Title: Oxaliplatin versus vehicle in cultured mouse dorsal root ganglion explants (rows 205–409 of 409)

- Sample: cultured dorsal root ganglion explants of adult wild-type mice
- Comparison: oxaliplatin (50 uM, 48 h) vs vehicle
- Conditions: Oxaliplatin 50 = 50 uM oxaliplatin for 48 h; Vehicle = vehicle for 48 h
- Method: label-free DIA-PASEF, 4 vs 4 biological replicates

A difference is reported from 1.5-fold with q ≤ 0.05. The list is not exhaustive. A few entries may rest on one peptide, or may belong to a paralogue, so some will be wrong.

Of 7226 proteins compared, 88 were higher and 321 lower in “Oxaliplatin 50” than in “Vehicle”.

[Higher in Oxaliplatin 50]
{"gene": "Abhd2", "protein name": "Monoacylglycerol lipase ABHD2", "factor": "1.5×"}
{"gene": "Miga1", "protein name": "Mitoguardin 1", "factor": "1.5×"}
{"gene": "Abca6", "protein name": "ATP-binding cassette sub-family A member 6", "factor": "1.5×"}

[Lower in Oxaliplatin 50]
{"symbol": "Ascc3", "description": "Activating signal cointegrator 1 complex subunit 3", "factor": "2×"}
{"symbol": "Plod1", "description": "Procollagen-lysine,2-oxoglutarate 5-dioxygenase 1", "factor": "2×"}
{"symbol": "Pcdha7", "description": "Protocadherin alpha-7", "factor": "2×"}
{"symbol": "Fv4", "description": "Retrovirus-related Env polyprotein from Fv-4 locus", "factor": "2×"}
{"symbol": "Arhgef2", "description": "Rho guanine nucleotide exchange factor 2", "factor": "2×"}
{"symbol": "Rrp1", "description": "Ribosomal RNA processing protein 1 homolog A", "factor": "2×"}
{"symbol": "Ddx18", "description": "ATP-dependent RNA helicase DDX18", "factor": "2×"}
{"symbol": "Map7d1", "description": "MAP7 domain-containing protein 1", "factor": "2×"}
{"symbol": "Mthfd2", "description": "Bifunctional methylenetetrahydrofolate dehydrogenase/cyclohydrolase, mitochondrial", "factor": "2×"}
{"symbol": "Ddx21", "description": "Nucleolar RNA helicase 2", "factor": "2×"}
{"symbol": "Dnmt1", "description": "DNA (cytosine-5)-methyltransferase 1", "factor": "2×"}
{"symbol": "Zfp36l2", "description": "mRNA decay activator protein ZFP36L2", "factor": "2×"}
{"symbol": "Pum3", "description": "Pumilio homolog 3", "factor": "2×"}
{"symbol": "Trp53i11", "description": "Tumor protein p53-inducible protein 11", "factor": "2×"}
{"symbol": "Peak1", "description": "Inactive tyrosine-protein kinase PEAK1", "factor": "2×"}
{"symbol": "Flnc", "description": "Filamin-C", "factor": "1.9×"}
{"symbol": "Pdcd11", "description": "Protein RRP5 homolog", "factor": "1.9×"}
{"symbol": "Loxl4", "description": "Lysyl oxidase homolog 4", "factor": "1.9×"}
{"symbol": "Ltbp3", "description": "Latent-transforming growth factor beta-binding protein 3", "factor": "1.9×"}
{"symbol": "Aldh1a3", "description": "Retinaldehyde dehydrogenase 3", "factor": "1.9×"}
{"symbol": "Fads3", "description": "Fatty acid desaturase 3", "factor": "1.9×"}
{"symbol": "Klf13", "description": "Krueppel-like factor 13", "factor": "1.9×"}
{"symbol": "Shank3", "description": "SH3 and multiple ankyrin repeat domains protein 3", "factor": "1.9×"}
{"symbol": "Cd44", "description": "CD44 antigen", "factor": "1.9×"}
{"symbol": "Sparc", "description": "SPARC", "factor": "1.9×"}
{"symbol": "Rbms2", "description": "RNA-binding motif, single-stranded-interacting protein 2", "factor": "1.9×"}
{"symbol": "Alas1", "description": "5-aminolevulinate synthase, non-specific, mitochondrial", "factor": "1.9×"}
{"symbol": "Grb10", "description": "Growth factor receptor-bound protein 10", "factor": "1.9×"}
{"symbol": "Ppan", "description": "Suppressor of SWI4 1 homolog", "factor": "1.9×"}
{"symbol": "Cuedc2", "description": "CUE domain-containing protein 2", "factor": "1.9×"}
{"symbol": "Ret", "description": "Proto-oncogene tyrosine-protein kinase receptor Ret", "factor": "1.9×"}
{"symbol": "Fhl3", "description": "Four and a half LIM domains protein 3", "factor": "1.8×"}
{"symbol": "Notch2", "description": "Neurogenic locus notch homolog protein 2", "factor": "1.8×"}
{"symbol": "Crybb3", "description": "Beta-crystallin B3", "factor": "1.8×"}
{"symbol": "Serpinb1a", "description": "Leukocyte elastase inhibitor A", "factor": "1.8×"}
{"symbol": "Adgre5", "description": "Adhesion G protein-coupled receptor E5", "factor": "1.8×"}
{"symbol": "Rbm19", "description": "Probable RNA-binding protein 19", "factor": "1.8×"}
{"symbol": "Ascc2", "description": "Activating signal cointegrator 1 complex subunit 2", "factor": "1.8×"}
{"symbol": "Mak16", "description": "Protein MAK16 homolog", "factor": "1.8×"}
{"symbol": "Zfand6", "description": "AN1-type zinc finger protein 6", "factor": "1.8×"}
{"symbol": "Igf2bp2", "description": "Insulin-like growth factor 2 mRNA-binding protein 2", "factor": "1.8×"}
{"symbol": "Plod3", "description": "Multifunctional procollagen lysine hydroxylase and glycosyltransferase LH3", "factor": "1.8×"}
{"symbol": "Rtn4rl2", "description": "Reticulon-4 receptor-like 2", "factor": "1.8×"}
{"symbol": "Rrp12", "description": "RRP12-like protein", "factor": "1.8×"}
{"symbol": "Bmp1", "description": "Bone morphogenetic protein 1", "factor": "1.8×"}
{"symbol": "Rbm28", "description": "RNA-binding protein 28", "factor": "1.8×"}
{"symbol": "Ldlr", "description": "Low-density lipoprotein receptor", "factor": "1.8×"}
{"symbol": "Vcam1", "description": "Vascular cell adhesion protein 1", "factor": "1.8×"}
{"symbol": "Ecm1", "description": "Extracellular matrix protein 1", "factor": "1.8×"}
{"symbol": "Slit1", "description": "Slit homolog 1 protein", "factor": "1.8×"}
{"symbol": "Kdm4b", "description": "Lysine-specific demethylase 4B", "factor": "1.8×"}
{"symbol": "Synpo", "description": "Synaptopodin", "factor": "1.8×"}
{"symbol": "Rpf2", "description": "Ribosome production factor 2 homolog", "factor": "1.8×"}
{"symbol": "Dap", "description": "Death-associated protein 1", "factor": "1.8×"}
{"symbol": "Rnf181", "description": "E3 ubiquitin-protein ligase RNF181", "factor": "1.8×"}
{"symbol": "Rnaset2a", "description": "Ribonuclease T2-A", "factor": "1.8×"}
{"symbol": "Cdk17", "description": "Cyclin-dependent kinase 17", "factor": "1.8×"}
{"symbol": "Procr", "description": "Endothelial protein C receptor", "factor": "1.8×"}
{"symbol": "Ftsj3", "description": "pre-rRNA 2'-O-ribose RNA methyltransferase FTSJ3", "factor": "1.8×"}
{"symbol": "Rrp9", "description": "U3 small nucleolar RNA-interacting protein 2", "factor": "1.8×"}
{"symbol": "Hdlbp", "description": "Vigilin", "factor": "1.8×"}
{"symbol": "Pdpn", "description": "Podoplanin", "factor": "1.8×"}
{"symbol": "Llph", "description": "Protein LLP homolog", "factor": "1.7×"}
{"symbol": "Zeb2", "description": "Zinc finger E-box-binding homeobox 2", "factor": "1.7×"}
{"symbol": "Pde1c", "description": "Dual specificity calcium/calmodulin-dependent 3',5'-cyclic nucleotide phosphodiesterase 1C", "factor": "1.7×"}
{"symbol": "Rcl1", "description": "RNA 3'-terminal phosphate cyclase-like protein", "factor": "1.7×"}
{"symbol": "Sema6d", "description": "Semaphorin-6D", "factor": "1.7×"}
{"symbol": "Timp3", "description": "Metalloproteinase inhibitor 3", "factor": "1.7×"}
{"symbol": "Rsbn1", "description": "Lysine-specific demethylase 9", "factor": "1.7×"}
{"symbol": "Cntn2", "description": "Contactin-2", "factor": "1.7×"}
{"symbol": "Impdh1", "description": "Inosine-5'-monophosphate dehydrogenase 1", "factor": "1.7×"}
{"symbol": "Vasn", "description": "Vasorin", "factor": "1.7×"}
{"symbol": "Adarb1", "description": "Double-stranded RNA-specific editase 1", "factor": "1.7×"}
{"symbol": "Mt2", "description": "Metallothionein-2", "factor": "1.7×"}
{"symbol": "Shmt2", "description": "Serine hydroxymethyltransferase, mitochondrial", "factor": "1.7×"}
{"symbol": "Crtap", "description": "Cartilage-associated protein", "factor": "1.7×"}
{"symbol": "Zyx", "description": "Zyxin", "factor": "1.7×"}
{"symbol": "Nop2", "description": "28S rRNA (cytosine-C(5))-methyltransferase", "factor": "1.7×"}
{"symbol": "Ybx1", "description": "Y-box-binding protein 1", "factor": "1.7×"}
{"symbol": "Ngdn", "description": "Neuroguidin", "factor": "1.7×"}
{"symbol": "Sting1", "description": "Stimulator of interferon genes protein", "factor": "1.7×"}
{"symbol": "Serpinb5", "description": "Serpin B5", "factor": "1.7×"}
{"symbol": "Brix1", "description": "Ribosome biogenesis protein BRX1 homolog", "factor": "1.7×"}
{"symbol": "Ppp2r1b", "description": "Serine/threonine-protein phosphatase 2A 65 kDa regulatory subunit A beta isoform", "factor": "1.7×"}
{"symbol": "Dclk1", "description": "Serine/threonine-protein kinase DCLK1", "factor": "1.7×"}
{"symbol": "Tbl3", "description": "Transducin beta-like protein 3", "factor": "1.7×"}
{"symbol": "Fgfr1", "description": "Fibroblast growth factor receptor 1", "factor": "1.7×"}
{"symbol": "Mrto4", "description": "mRNA turnover protein 4 homolog", "factor": "1.7×"}
{"symbol": "Crabp2", "description": "Cellular retinoic acid-binding protein 2", "factor": "1.7×"}
{"symbol": "Prune2", "description": "Protein prune homolog 2", "factor": "1.7×"}
{"symbol": "Serpine2", "description": "Glia-derived nexin", "factor": "1.7×"}
{"symbol": "Rrm1", "description": "Ribonucleoside-diphosphate reductase large subunit", "factor": "1.7×"}
{"symbol": "Maged1", "description": "Melanoma-associated antigen D1", "factor": "1.7×"}
{"symbol": "Tes", "description": "Testin", "factor": "1.7×"}
{"symbol": "Uap1", "description": "UDP-N-acetylhexosamine pyrophosphorylase", "factor": "1.7×"}
{"symbol": "Irf2bp2", "description": "Interferon regulatory factor 2-binding protein 2", "factor": "1.7×"}
{"symbol": "Ak4", "description": "Adenylate kinase 4, mitochondrial", "factor": "1.7×"}
{"symbol": "Aldh1l2", "description": "Mitochondrial 10-formyltetrahydrofolate dehydrogenase", "factor": "1.7×"}
{"symbol": "Tnfrsf21", "description": "Tumor necrosis factor receptor superfamily member 21", "factor": "1.7×"}
{"symbol": "Esd", "description": "S-formylglutathione hydrolase", "factor": "1.7×"}
{"symbol": "Appl2", "description": "DCC-interacting protein 13-beta", "factor": "1.7×"}
{"symbol": "Tnik", "description": "Traf2 and NCK-interacting protein kinase", "factor": "1.7×"}
{"symbol": "Nop16", "description": "Nucleolar protein 16", "factor": "1.7×"}
{"symbol": "Cacna1b", "description": "Voltage-dependent N-type calcium channel subunit alpha-1B", "factor": "1.7×"}
{"symbol": "Ero1a", "description": "ERO1-like protein alpha", "factor": "1.7×"}
{"symbol": "Plvap", "description": "Plasmalemma vesicle-associated protein", "factor": "1.7×"}
{"symbol": "Lgmn", "description": "Legumain", "factor": "1.7×"}
{"symbol": "Ddx54", "description": "ATP-dependent RNA helicase DDX54", "factor": "1.7×"}
{"symbol": "Polr2l", "description": "DNA-directed RNA polymerases I, II, and III subunit RPABC5", "factor": "1.7×"}
{"symbol": "Serpina3n", "description": "Serine protease inhibitor A3N", "factor": "1.7×"}
{"symbol": "Ezr", "description": "Ezrin", "factor": "1.7×"}
{"symbol": "Camk1", "description": "Calcium/calmodulin-dependent protein kinase type 1", "factor": "1.7×"}
{"symbol": "Map1b", "description": "Microtubule-associated protein 1B", "factor": "1.7×"}
{"symbol": "Utp18", "description": "U3 small nucleolar RNA-associated protein 18 homolog", "factor": "1.6×"}
{"symbol": "Gal", "description": "Galanin peptides", "factor": "1.6×"}
{"symbol": "Ctsc", "description": "Dipeptidyl peptidase 1", "factor": "1.6×"}
{"symbol": "Gatad2a", "description": "Transcriptional repressor p66 alpha", "factor": "1.6×"}
{"symbol": "Serinc5", "description": "Serine incorporator 5", "factor": "1.6×"}
{"symbol": "App", "description": "Amyloid-beta precursor protein", "factor": "1.6×"}
{"symbol": "Clic4", "description": "Chloride intracellular channel protein 4", "factor": "1.6×"}
{"symbol": "Ldha", "description": "L-lactate dehydrogenase A chain", "factor": "1.6×"}
{"symbol": "Micall2", "description": "MICAL-like protein 2", "factor": "1.6×"}
{"symbol": "Cd14", "description": "Monocyte differentiation antigen CD14", "factor": "1.6×"}
{"symbol": "L1cam", "description": "Neural cell adhesion molecule L1", "factor": "1.6×"}
{"symbol": "Tuba3a", "description": "Tubulin alpha-3 chain", "factor": "1.6×"}
{"symbol": "Sema4f", "description": "Semaphorin-4F", "factor": "1.6×"}
{"symbol": "Rrbp1", "description": "Ribosome-binding protein 1", "factor": "1.6×"}
{"symbol": "Srm", "description": "Spermidine synthase", "factor": "1.6×"}
{"symbol": "Ube4b", "description": "Ubiquitin conjugation factor E4 B", "factor": "1.6×"}
{"symbol": "Ripk1", "description": "Receptor-interacting serine/threonine-protein kinase 1", "factor": "1.6×"}
{"symbol": "Itgb8", "description": "Integrin beta-8", "factor": "1.6×"}
{"symbol": "Pja1", "description": "E3 ubiquitin-protein ligase Praja-1", "factor": "1.6×"}
{"symbol": "Dcaf1", "description": "DDB1- and CUL4-associated factor 1", "factor": "1.6×"}
{"symbol": "Serpinh1", "description": "Serpin H1", "factor": "1.6×"}
{"symbol": "Nptxr", "description": "Neuronal pentraxin receptor", "factor": "1.6×"}
{"symbol": "Dynlt1", "description": "Dynein light chain Tctex-type 1", "factor": "1.6×"}
{"symbol": "Bicd2", "description": "Protein bicaudal D homolog 2", "factor": "1.6×"}
{"symbol": "Il6st", "description": "Interleukin-6 receptor subunit beta", "factor": "1.6×"}
{"symbol": "Dner", "description": "Delta and Notch-like epidermal growth factor-related receptor", "factor": "1.6×"}
{"symbol": "Cyp4b1", "description": "Cytochrome P450 4B1", "factor": "1.6×"}
{"symbol": "Poldip3", "description": "Polymerase delta-interacting protein 3", "factor": "1.6×"}
{"symbol": "Akap2", "description": "", "factor": "1.6×"}
{"symbol": "Raver1", "description": "Ribonucleoprotein PTB-binding 1", "factor": "1.6×"}
{"symbol": "Cttn", "description": "Src substrate cortactin", "factor": "1.6×"}
{"symbol": "Crabp1", "description": "Cellular retinoic acid-binding protein 1", "factor": "1.6×"}
{"symbol": "Gnl2", "description": "Nucleolar GTP-binding protein 2", "factor": "1.6×"}
{"symbol": "Chtop", "description": "Chromatin target of PRMT1 protein", "factor": "1.6×"}
{"symbol": "Ivns1abp", "description": "Influenza virus NS1A-binding protein homolog", "factor": "1.6×"}
{"symbol": "Nrp2", "description": "Neuropilin-2", "factor": "1.6×"}
{"symbol": "Pla2g4a", "description": "Cytosolic phospholipase A2", "factor": "1.6×"}
{"symbol": "Tagln2", "description": "Transgelin-2", "factor": "1.6×"}
{"symbol": "Akr1b8", "description": "Aldose reductase-related protein 2", "factor": "1.6×"}
{"symbol": "Flrt3", "description": "Leucine-rich repeat transmembrane protein FLRT3", "factor": "1.6×"}
{"symbol": "Angptl2", "description": "Angiopoietin-related protein 2", "factor": "1.6×"}
{"symbol": "Dimt1", "description": "Dimethyladenosine transferase", "factor": "1.6×"}
{"symbol": "Abca1", "description": "Phospholipid-transporting ATPase ABCA1", "factor": "1.6×"}
{"symbol": "Ag2", "description": "Uncharacterized protein C11orf96 homolog", "factor": "1.6×"}
{"symbol": "Ptprn", "description": "Receptor-type tyrosine-protein phosphatase-like N", "factor": "1.6×"}
{"symbol": "Ndel1", "description": "Nuclear distribution protein nudE-like 1", "factor": "1.6×"}
{"symbol": "Arhgap22", "description": "Rho GTPase-activating protein 22", "factor": "1.6×"}
{"symbol": "Robo2", "description": "Roundabout homolog 2", "factor": "1.6×"}
{"symbol": "Aebp1", "description": "Adipocyte enhancer-binding protein 1", "factor": "1.6×"}
{"symbol": "Bdnf", "description": "Neurotrophic factor BDNF precursor form", "factor": "1.6×"}
{"symbol": "Rin1", "description": "Ras and Rab interactor 1", "factor": "1.6×"}
{"symbol": "Lbh", "description": "Protein LBH", "factor": "1.6×"}
{"symbol": "Gys1", "description": "Glycogen [starch] synthase, muscle", "factor": "1.6×"}
{"symbol": "Prdx1", "description": "Peroxiredoxin-1", "factor": "1.6×"}
{"symbol": "Zfand5", "description": "AN1-type zinc finger protein 5", "factor": "1.6×"}
{"symbol": "Nbr1", "description": "Next to BRCA1 gene 1 protein", "factor": "1.5×"}
{"symbol": "Smc2", "description": "Structural maintenance of chromosomes protein 2", "factor": "1.5×"}
{"symbol": "Pgk1", "description": "Phosphoglycerate kinase 1", "factor": "1.5×"}
{"symbol": "Nlgn2", "description": "Neuroligin-2", "factor": "1.5×"}
{"symbol": "Syt4", "description": "Synaptotagmin-4", "factor": "1.5×"}
{"symbol": "Sec23b", "description": "Protein transport protein Sec23B", "factor": "1.5×"}
{"symbol": "Mcam", "description": "Cell surface glycoprotein MUC18", "factor": "1.5×"}
{"symbol": "Plekha1", "description": "Pleckstrin homology domain-containing family A member 1", "factor": "1.5×"}
{"symbol": "Igfbp5", "description": "Insulin-like growth factor-binding protein 5", "factor": "1.5×"}
{"symbol": "Rusc2", "description": "AP-4 complex accessory subunit RUSC2", "factor": "1.5×"}
{"symbol": "Rhoc", "description": "Rho-related GTP-binding protein RhoC", "factor": "1.5×"}
{"symbol": "Kiaa1671", "description": "Uncharacterized protein KIAA1671", "factor": "1.5×"}
{"symbol": "Stard5", "description": "StAR-related lipid transfer protein 5", "factor": "1.5×"}
{"symbol": "Pdlim1", "description": "PDZ and LIM domain protein 1", "factor": "1.5×"}
{"symbol": "Adcyap1", "description": "Pituitary adenylate cyclase-activating polypeptide", "factor": "1.5×"}
{"symbol": "Csrp2", "description": "Cysteine and glycine-rich protein 2", "factor": "1.5×"}
{"symbol": "Rtn4", "description": "Reticulon-4", "factor": "1.5×"}
{"symbol": "Rpl36", "description": "Large ribosomal subunit protein eL36", "factor": "1.5×"}
{"symbol": "Sh3kbp1", "description": "SH3 domain-containing kinase-binding protein 1", "factor": "1.5×"}
{"symbol": "Pkig", "description": "cAMP-dependent protein kinase inhibitor gamma", "factor": "1.5×"}
{"symbol": "Svil", "description": "Supervillin", "factor": "1.5×"}
{"symbol": "Ubr2", "description": "E3 ubiquitin-protein ligase UBR2", "factor": "1.5×"}
{"symbol": "Ipo7", "description": "Importin-7", "factor": "1.5×"}
{"symbol": "Rpl22l1", "description": "Ribosomal protein eL22-like 1", "factor": "1.5×"}
{"symbol": "Slc17a6", "description": "Vesicular glutamate transporter 2", "factor": "1.5×"}
{"symbol": "Notch3", "description": "Neurogenic locus notch homolog protein 3", "factor": "1.5×"}
{"symbol": "Afap1", "description": "Actin filament-associated protein 1", "factor": "1.5×"}
{"symbol": "Dph6", "description": "Diphthine--ammonia ligase", "factor": "1.5×"}
{"symbol": "Htra1", "description": "Serine protease HTRA1", "factor": "1.5×"}
{"symbol": "Ncl", "description": "Nucleolin", "factor": "1.5×"}
{"symbol": "Pfkl", "description": "ATP-dependent 6-phosphofructokinase, liver type", "factor": "1.5×"}
{"symbol": "Antxr2", "description": "Anthrax toxin receptor 2", "factor": "1.5×"}
{"symbol": "Frmd4a", "description": "FERM domain-containing protein 4A", "factor": "1.5×"}
{"symbol": "Il4i1", "description": "L-amino-acid oxidase", "factor": "1.5×"}